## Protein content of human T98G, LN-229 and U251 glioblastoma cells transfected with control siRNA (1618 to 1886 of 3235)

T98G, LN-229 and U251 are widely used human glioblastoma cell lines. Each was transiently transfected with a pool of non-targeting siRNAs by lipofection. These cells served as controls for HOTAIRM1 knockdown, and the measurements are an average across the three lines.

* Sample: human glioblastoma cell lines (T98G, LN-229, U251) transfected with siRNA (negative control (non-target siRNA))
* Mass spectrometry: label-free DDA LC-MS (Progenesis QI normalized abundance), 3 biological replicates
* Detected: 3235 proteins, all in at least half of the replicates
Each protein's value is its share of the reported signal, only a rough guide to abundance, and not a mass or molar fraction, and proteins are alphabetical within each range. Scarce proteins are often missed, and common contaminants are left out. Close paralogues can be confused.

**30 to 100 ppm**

| symbol | protein id | name |
| --- | --- | --- |
| AASS | Q9UDR5 | Alpha-aminoadipic semialdehyde synthase, mitochondrial |
| ABCF2 | Q9UG63 | ATP-binding cassette sub-family F member 2 |
| ACACA | Q13085 | Acetyl-CoA carboxylase 1 |
| ACAD8 | Q9UKU7 | Isobutyryl-CoA dehydrogenase, mitochondrial |
| ACOT8 | O14734 | Acyl-coenzyme A thioesterase 8 |
| ACOX1 | Q15067 | Peroxisomal acyl-coenzyme A oxidase 1 |
| AK1 | P00568 | Adenylate kinase isoenzyme 1 |
| AKR1A1 | P14550 | Aldo-keto reductase family 1 member A1 |
| AKR1C1 | Q04828 | Aldo-keto reductase family 1 member C1 |
| ALDH1A3 | P47895 | Retinaldehyde dehydrogenase 3 |
| ALDH6A1 | Q02252 | Methylmalonate-semialdehyde/malonate-semialdehyde dehydrogenase [acylating], mitochondrial |
| ALG1 | Q9BT22 | Chitobiosyldiphosphodolichol beta-mannosyltransferase |
| ANKFY1 | Q9P2R3 | Rabankyrin-5 |
| ANLN | Q9NQW6 | Anillin |
| AP3D1 | O14617 | AP-3 complex subunit delta-1 |
| APEH | P13798 | Acylamino-acid-releasing enzyme |
| AQR | O60306 | RNA helicase aquarius |
| ARHGEF1 | Q92888 | Rho guanine nucleotide exchange factor 1 |
| ARHGEF2 | Q92974 | Rho guanine nucleotide exchange factor 2 |
| ARL3 | P36405 | ADP-ribosylation factor-like protein 3 |
| ARL8B | Q9NVJ2 | ADP-ribosylation factor-like protein 8B |
| ASAH1 | Q13510 | Acid ceramidase |
| ASH2L | Q9UBL3 | Set1/Ash2 histone methyltransferase complex subunit ASH2 |
| ATP6AP1 | Q15904 | V-type proton ATPase subunit S1 |
| AXL | P30530 | Tyrosine-protein kinase receptor UFO |
| BCAT1 | P54687 | Branched-chain-amino-acid aminotransferase, cytosolic |
| BPNT2 | Q9NX62 | Golgi-resident adenosine 3',5'-bisphosphate 3'-phosphatase |
| BUD31 | P41223 | Protein BUD31 homolog |
| C3 | P01024 | Complement C3 |
| CARS2 | Q9HA77 | Probable cysteine--tRNA ligase, mitochondrial |
| CAVIN3 | Q969G5 | Caveolae-associated protein 3 |
| CCDC134 | Q9H6E4 | Coiled-coil domain-containing protein 134 |
| CD276 | Q5ZPR3 | CD276 antigen |
| CDK5RAP3 | Q96JB5 | CDK5 regulatory subunit-associated protein 3 |
| CHERP | Q8IWX8 | Calcium homeostasis endoplasmic reticulum protein |
| CMBL | Q96DG6 | Carboxymethylenebutenolidase homolog |
| CNOT1 | A5YKK6 | CCR4-NOT transcription complex subunit 1 |
| COPG2 | Q9UBF2 | Coatomer subunit gamma-2 |
| COPS7A | Q9UBW8 | COP9 signalosome complex subunit 7a |
| CRKL | P46109 | Crk-like protein |
| CROT | Q9UKG9 | Peroxisomal carnitine O-octanoyltransferase |
| CSTB | P04080 | Cystatin-B |
| CTBP2 | P56545 | C-terminal-binding protein 2 |
| CTNNBL1 | Q8WYA6 | Beta-catenin-like protein 1 |
| CTR9 | Q6PD62 | RNA polymerase-associated protein CTR9 homolog |
| CTSK | P43235 | Cathepsin K |
| CYP51A1 | Q16850 | Lanosterol 14-alpha demethylase |
| DBNL | Q9UJU6 | Drebrin-like protein |
| DCBLD2 | Q96PD2 | Discoidin, CUB and LCCL domain-containing protein 2 |
| DDX18 | Q9NVP1 | ATP-dependent RNA helicase DDX18 |
| DEGS1 | O15121 | Sphingolipid delta(4)-desaturase DES1 |
| DHX30 | Q7L2E3 | ATP-dependent RNA helicase DHX30 |
| DIS3 | Q9Y2L1 | Exosome complex exonuclease RRP44 |
| DLG1 | Q12959 | Disks large homolog 1 |
| DPH5 | Q9H2P9 | Diphthine methyl ester synthase |
| DRG1 | Q9Y295 | Developmentally-regulated GTP-binding protein 1 |
| ECI1 | P42126 | Enoyl-CoA delta isomerase 1, mitochondrial |
| EIF2B1 | Q14232 | Translation initiation factor eIF2B subunit alpha |
| EIF2B3 | Q9NR50 | Translation initiation factor eIF2B subunit gamma |
| EPB41L3 | Q9Y2J2 | Band 4.1-like protein 3 |
| ERAL1 | O75616 | GTPase Era, mitochondrial |
| ERBIN | Q96RT1 | Erbin |
| ERLIN1 | O75477 | Erlin-1 |
| EXOC2 | Q96KP1 | Exocyst complex component 2 |
| EXOSC1 | Q9Y3B2 | Exosome complex component CSL4 |
| FAH | P16930 | Fumarylacetoacetase |
| FAHD1 | Q6P587 | Oxaloacetate tautomerase FAHD1, mitochondrial |
| FAM50A/CMSS1 | Q14320 | Protein FAM50A |
| FAM91A1 | Q658Y4 | Protein FAM91A1 |
| FDPS | P14324 | Farnesyl pyrophosphate synthase |
| FGF2 | P09038 | Fibroblast growth factor 2 |
| FMR1 | Q06787 | Fragile X messenger ribonucleoprotein 1 |
| FNTA | P49354 | Protein farnesyltransferase/geranylgeranyltransferase type-1 subunit alpha |
| FTSJ3 | Q8IY81 | pre-rRNA 2'-O-ribose RNA methyltransferase FTSJ3 |
| GBF1 | Q92538 | Golgi-specific brefeldin A-resistance guanine nucleotide exchange factor 1 |
| GCLC | P48506 | Glutamate--cysteine ligase catalytic subunit |
| GLYR1 | Q49A26 | Cytokine-like nuclear factor N-PAC |
| GMPPB | Q9Y5P6 | Mannose-1-phosphate guanylyltransferase catalytic subunit beta |
| GNA11 | P29992 | Guanine nucleotide-binding protein subunit alpha-11 |
| GNB4 | Q9HAV0 | Guanine nucleotide-binding protein subunit beta-4 |
| GNL1 | P36915 | Guanine nucleotide-binding protein-like 1 |
| GOLT1B | Q9Y3E0 | Vesicle transport protein GOT1B |
| H1-2 | P16403 | Histone H1.2 |
| H2AC4 | P04908 | Histone H2A type 1-B/E |
| HCCS | P53701 | Holocytochrome c-type synthase |
| HEATR1 | Q9H583 | HEAT repeat-containing protein 1 |
| HINT2 | Q9BX68 | Adenosine 5'-monophosphoramidase HINT2 |
| HMOX2 | P30519 | Heme oxygenase 2 |
| HSD17B12 | Q53GQ0 | Very-long-chain 3-oxoacyl-CoA reductase |
| ILK | Q13418 | Scaffold protein ILK |
| INF2 | Q27J81 | Inverted formin-2 |
| INTS3 | Q68E01 | Integrator complex subunit 3 |
| IRF2BP2 | Q7Z5L9 | Interferon regulatory factor 2-binding protein 2 |
| ITGA6 | P23229 | Integrin alpha-6 |
| ITGB3 | P05106 | Integrin beta-3 |
| ITGB5 | P18084 | Integrin beta-5 |
| IVNS1ABP | Q9Y6Y0 | Influenza virus NS1A-binding protein |
| KDELR1 | P24390 | ER lumen protein-retaining receptor 1 |
| KIF23 | Q02241 | Kinesin-like protein KIF23 |
| KPNA1 | P52294 | Importin subunit alpha-5 |
| LAS1L | Q9Y4W2 | Ribosomal biogenesis protein LAS1L |
| LIMS1 | P48059 | LIM and senescent cell antigen-like-containing domain protein 1 |
| LPCAT1 | Q8NF37 | Lysophosphatidylcholine acyltransferase 1 |
| LUC7L3 | O95232 | Luc7-like protein 3 |
| MAN1B1 | Q9UKM7 | Endoplasmic reticulum mannosyl-oligosaccharide 1,2-alpha-mannosidase |
| MAN2A1 | Q16706 | Alpha-mannosidase 2 |
| MGAT1 | P26572 | Alpha-1,3-mannosyl-glycoprotein 2-beta-N-acetylglucosaminyltransferase |
| MIA3 | Q5JRA6 | Transport and Golgi organization protein 1 homolog |
| MINPP1 | Q9UNW1 | Multiple inositol polyphosphate phosphatase 1 |
| MIX23 | Q4VC31 | Protein MIX23 |
| MMP1 | P03956 | Interstitial collagenase |
| MRPL21 | Q7Z2W9 | Large ribosomal subunit protein bL21m |
| MRPL24 | Q96A35 | Large ribosomal subunit protein uL24m |
| MRPS2 | Q9Y399 | Small ribosomal subunit protein uS2m |
| MRPS30 | Q9NP92 | Large ribosomal subunit protein mL65 |
| MRPS6 | P82932 | Small ribosomal subunit protein bS6m |
| MYO18A | Q92614 | Unconventional myosin-XVIIIa |
| NADK2/CYBRD1 | Q4G0N4 | NAD kinase 2, mitochondrial |
| NAT10 | Q9H0A0 | RNA cytidine acetyltransferase |
| NCAPD2 | Q15021 | Condensin complex subunit 1 |
| NDUFA6 | P56556 | NADH dehydrogenase [ubiquinone] 1 alpha subcomplex subunit 6 |
| NDUFB11 | Q9NX14 | NADH dehydrogenase [ubiquinone] 1 beta subcomplex subunit 11, mitochondrial |
| NDUFB3 | O43676 | NADH dehydrogenase [ubiquinone] 1 beta subcomplex subunit 3 |
| NDUFS8 | O00217 | NADH dehydrogenase [ubiquinone] iron-sulfur protein 8, mitochondrial |
| NIF3L1 | Q9GZT8 | NIF3-like protein 1 |
| NIPSNAP1 | Q9BPW8 | Protein NipSnap homolog 1 |
| NKRF | O15226 | NF-kappa-B-repressing factor |
| NOC2L | Q9Y3T9 | Nucleolar complex protein 2 homolog |
| NOL11 | Q9H8H0 | Nucleolar protein 11 |
| NPC1 | O15118 | NPC intracellular cholesterol transporter 1 |
| NRP2 | O60462 | Neuropilin-2 |
| NSFL1C | Q9UNZ2 | NSFL1 cofactor p47 |
| NTPCR | Q9BSD7 | Cancer-related nucleoside-triphosphatase |
| NUP188 | Q5SRE5 | Nucleoporin NUP188 |
| NUP35 | Q8NFH5 | Nucleoporin NUP35 |
| NUP37 | Q8NFH4 | Nucleoporin Nup37 |
| NUTF2 | P61970 | Nuclear transport factor 2 |
| OGT | O15294 | UDP-N-acetylglucosamine--peptide N-acetylglucosaminyltransferase 110 kDa subunit |
| PAIP1 | Q9H074 | Polyadenylate-binding protein-interacting protein 1 |
| PALS2 | Q9NZW5 | Protein PALS2 |
| PAPSS1 | O43252 | Bifunctional 3'-phosphoadenosine 5'-phosphosulfate synthase 1 |
| PDS5A | Q29RF7 | Sister chromatid cohesion protein PDS5 homolog A |
| PKN2 | Q16513 | Serine/threonine-protein kinase N2 |
| POGLUT2 | Q6UW63 | Protein O-glucosyltransferase 2 |
| POLR1A | O95602 | DNA-directed RNA polymerase I subunit RPA1 |
| PPM1F | P49593 | Protein phosphatase 1F |
| PPP3CA | Q08209 | Protein phosphatase 3 catalytic subunit alpha |
| PRPF31 | Q8WWY3 | U4/U6 small nuclear ribonucleoprotein Prp31 |
| PRPF38A | Q8NAV1 | Pre-mRNA-splicing factor 38A |
| PSIP1 | O75475 | PC4 and SFRS1-interacting protein |
| PSMB10 | P40306 | Proteasome subunit beta type-10 |
| PTCD3 | Q96EY7 | Small ribosomal subunit protein mS39 |
| PTPA | Q15257 | Serine/threonine-protein phosphatase 2A activator |
| PYCR1 | P32322 | Pyrroline-5-carboxylate reductase 1, mitochondrial |
| RAB27A | P51159 | Ras-related protein Rab-27A |
| RAB31 | Q13636 | Ras-related protein Rab-31 |
| RAB8A | P61006 | Ras-related protein Rab-8A |
| RAB8B | Q92930 | Ras-related protein Rab-8B |
| RABAC1 | Q9UI14 | Prenylated Rab acceptor protein 1 |
| RALB | P11234 | Ras-related protein Ral-B |
| RAP1GDS1 | P52306 | Rap1 GTPase-GDP dissociation stimulator 1 |
| RBM10 | P98175 | RNA-binding protein 10 |
| RBM12B | Q8IXT5 | RNA-binding protein 12B |
| RBM15 | Q96T37 | RNA-binding protein 15 |
| RBM17 | Q96I25 | Splicing factor 45 |
| RMDN3 | Q96TC7 | Regulator of microtubule dynamics protein 3 |
| RNPS1 | Q15287 | RNA-binding protein with serine-rich domain 1 |
| RO60 | P10155 | RNA-binding protein RO60 |
| RPA3 | P35244 | Replication protein A 14 kDa subunit |
| RPL31 | P62899 | Large ribosomal subunit protein eL31 |
| RPL37A | P61513 | Large ribosomal subunit protein eL43 |
| RPLP2 | P05387 | Large ribosomal subunit protein P2 |
| RPP30 | P78346 | Ribonuclease P protein subunit p30 |
| RPRD2 | Q5VT52 | Regulation of nuclear pre-mRNA domain-containing protein 2 |
| RRM2 | P31350 | Ribonucleoside-diphosphate reductase subunit M2 |
| RRS1 | Q15050 | Ribosome biogenesis regulatory protein homolog |
| SACM1L | Q9NTJ5 | Phosphatidylinositol-3-phosphatase SAC1 |
| SCAF4/SCAF8 | O95104 | SR-related and CTD-associated factor 4 |
| SCAMP2 | O15127 | Secretory carrier-associated membrane protein 2 |
| SCRIB | Q14160 | Protein scribble homolog |
| SEC61B | P60468 | Protein transport protein Sec61 subunit beta |
| SEL1L | Q9UBV2 | Protein sel-1 homolog 1 |
| SENP3 | Q9H4L4 | Sentrin-specific protease 3 |
| SERBP1 | Q8NC51 | SERPINE1 mRNA-binding protein 1 |
| SERPINE2 | P07093 | Glia-derived nexin |
| SET | Q01105 | Protein SET |
| SLC35B2 | Q8TB61 | Adenosine 3'-phospho 5'-phosphosulfate transporter 1 |
| SLC5A3 | P53794 | Sodium/myo-inositol cotransporter |
| SLC7A5 | Q01650 | Large neutral amino acids transporter small subunit 1 |
| SLFN5 | Q08AF3 | Schlafen family member 5 |
| SMARCA1 | P28370 | SWI/SNF-related matrix-associated actin-dependent regulator of chromatin subfamily A member 1 |
| SMARCB1 | Q12824 | SWI/SNF-related matrix-associated actin-dependent regulator of chromatin subfamily B member 1 |
| SMS | P52788 | Spermine synthase |
| SNRPB2 | P08579 | U2 small nuclear ribonucleoprotein B'' |
| SNTB2 | Q13425 | Beta-2-syntrophin |
| SNX27 | Q96L92 | Sorting nexin-27 |
| SRSF11 | Q05519 | Serine/arginine-rich splicing factor 11 |
| STXBP3 | O00186 | Syntaxin-binding protein 3 |
| SUMO1 | P63165 | Small ubiquitin-related modifier 1 |
| SUPT6H | Q7KZ85 | Transcription elongation factor SPT6 |
| TAP1 | Q03518 | Antigen peptide transporter 1 |
| TARS2 | Q9BW92 | Threonine--tRNA ligase, mitochondrial |
| THOP1 | P52888 | Thimet oligopeptidase |
| TMEM11 | P17152 | Transmembrane protein 11, mitochondrial |
| TMX4 | Q9H1E5 | Thioredoxin-related transmembrane protein 4 |
| TOM1 | O60784 | Target of Myb1 membrane trafficking protein |
| TOP2A | P11388 | DNA topoisomerase 2-alpha |
| TRIP13 | Q15645 | Pachytene checkpoint protein 2 homolog |
| TSG101 | Q99816 | Tumor susceptibility gene 101 protein |
| TSPAN4 | O14817 | Tetraspanin-4 |
| UBA3 | Q8TBC4 | NEDD8-activating enzyme E1 catalytic subunit |
| UBE2O | Q9C0C9 | (E3-independent) E2 ubiquitin-conjugating enzyme |
| UBE2V1 | Q13404 | Ubiquitin-conjugating enzyme E2 variant 1 |
| UBE4A | Q14139 | Ubiquitin conjugation factor E4 A |
| UBLCP1 | Q8WVY7 | Ubiquitin-like domain-containing CTD phosphatase 1 |
| VAC14 | Q08AM6 | Protein VAC14 homolog |
| VAMP7 | P51809 | Vesicle-associated membrane protein 7 |
| VBP1 | P61758 | Prefoldin subunit 3 |
| VKORC1L1 | Q8N0U8 | Vitamin K epoxide reductase complex subunit 1-like protein 1 |
| VPS45 | Q9NRW7 | Vacuolar protein sorting-associated protein 45 |
| WDR82 | Q6UXN9 | WD repeat-containing protein 82 |
| XPO5 | Q9HAV4 | Exportin-5 |
| YARS2 | Q9Y2Z4 | Tyrosine--tRNA ligase, mitochondrial |
| YLPM1 | P49750 | YLP motif-containing protein 1 |
| ZFPL1 | O95159 | Zinc finger protein-like 1 |
| ZFR | Q96KR1 | Zinc finger RNA-binding protein |
| ZGPAT | Q8N5A5 | Zinc finger CCCH-type with G patch domain-containing protein |

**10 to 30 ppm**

| gene | protein id | name |
| --- | --- | --- |
| ADPGK | Q9BRR6 | ADP-dependent glucokinase |
| ASNS | P08243 | Asparagine synthetase [glutamine-hydrolyzing] |
| AURKB | Q96GD4 | Aurora kinase B |
| BANF1 | O75531 | Barrier-to-autointegration factor |
| C11orf68 | Q9H3H3 | UPF0696 protein C11orf68 |
| CDCP1 | Q9H5V8 | CUB domain-containing protein 1 |
| COPS3 | Q9UNS2 | COP9 signalosome complex subunit 3 |
| CYP4F11 | Q9HBI6 | Cytochrome P450 4F11 |
| DCXR | Q7Z4W1 | L-xylulose reductase |
| DERL2 | Q9GZP9 | Derlin-2 |
| ELMO2/ELMO1 | Q96JJ3 | Engulfment and cell motility protein 2 |
| ESF1 | Q9H501 | ESF1 homolog |
| FXR2 | P51116 | RNA-binding protein FXR2 |
| GATAD2B | Q8WXI9 | Transcriptional repressor p66-beta |
| LSG1 | Q9H089 | Large subunit GTPase 1 homolog |
| MAP1A | P78559 | Microtubule-associated protein 1A |
| MRPL11 | Q9Y3B7 | Large ribosomal subunit protein uL11m |
| MTX2 | O75431 | Metaxin-2 |
| NAA50 | Q9GZZ1 | N-alpha-acetyltransferase 50 |
| NCOA5 | Q9HCD5 | Nuclear receptor coactivator 5 |
| NOP58 | Q9Y2X3 | Nucleolar protein 58 |
| NT5DC1 | Q5TFE4 | 5'-nucleotidase domain-containing protein 1 |
| PDE12 | Q6L8Q7 | 2',5'-phosphodiesterase 12 |
| PEDS1 | A5PLL7 | Plasmanylethanolamine desaturase 1 |
| PGM2 | Q96G03 | Phosphopentomutase |
| PLA2G15 | Q8NCC3 | Lysosomal phospholipase A and acyltransferase |
| PLCG1 | P19174 | 1-phosphatidylinositol 4,5-bisphosphate phosphodiesterase gamma-1 |
| RAB5B | P61020 | Ras-related protein Rab-5B |
| RIF1 | Q5UIP0 | Telomere-associated protein RIF1 |
| SCYL1 | Q96KG9 | N-terminal kinase-like protein |
| SHMT1 | P34896 | Serine hydroxymethyltransferase, cytosolic |
| SIGMAR1 | Q99720 | Sigma non-opioid intracellular receptor 1 |
| SLC39A14 | Q15043 | Metal cation symporter ZIP14 |
| SNX1 | Q13596 | Sorting nexin-1 |
| STEAP3 | Q658P3 | Metalloreductase STEAP3 |
| STXBP1 | P61764 | Syntaxin-binding protein 1 |
| THOC5 | Q13769 | THO complex subunit 5 |
| TMEM87A | Q8NBN3 | Transmembrane protein 87A |
| TOR1AIP2 | Q8NFQ8 | Torsin-1A-interacting protein 2 |
| USP39 | Q53GS9 | Ubiquitin carboxyl-terminal hydrolase 39 |
| VASN | Q6EMK4 | Vasorin |
| ZRANB2 | O95218 | Zinc finger Ran-binding domain-containing protein 2 |